## Intestinal bile acids in mice with a hepatocyte TCF7L2 DNA-binding domain deletion on a choline-deficient high-fat diet

TCF7L2 is the main transcription factor through which Wnt/beta-catenin signalling drives the gene expression program of pericentral hepatocytes, which includes bile acid synthesis. Here exon 11 of Tcf7l2, encoding part of its DNA-binding domain, was deleted specifically in hepatocytes and compared with floxed controls, both fed a choline-deficient, amino acid-defined high-fat diet for eight weeks. Bile acids in intestinal tissue were quantified by targeted LC-MS/MS.

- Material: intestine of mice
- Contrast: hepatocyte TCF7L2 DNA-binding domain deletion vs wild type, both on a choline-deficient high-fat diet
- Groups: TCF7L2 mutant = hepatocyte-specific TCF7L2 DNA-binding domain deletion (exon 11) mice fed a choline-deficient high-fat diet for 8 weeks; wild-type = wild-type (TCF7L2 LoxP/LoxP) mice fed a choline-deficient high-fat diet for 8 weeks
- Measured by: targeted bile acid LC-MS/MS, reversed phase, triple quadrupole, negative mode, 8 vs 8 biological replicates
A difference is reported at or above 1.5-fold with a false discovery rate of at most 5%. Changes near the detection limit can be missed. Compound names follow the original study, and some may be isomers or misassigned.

Of 16 compounds tested, none was higher and 1 lower in “TCF7L2 mutant” than in “wild-type”.

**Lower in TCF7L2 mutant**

| compound | factor | consistent replicates |
| --- | --- | --- |
| Tauro-alpha-muricholic acid | 3.3-fold | 8/8 |

Tauro-alpha-muricholic acid was lower in the mutant intestine; alpha-muricholic acid is a mouse primary bile acid made in the liver from chenodeoxycholic acid.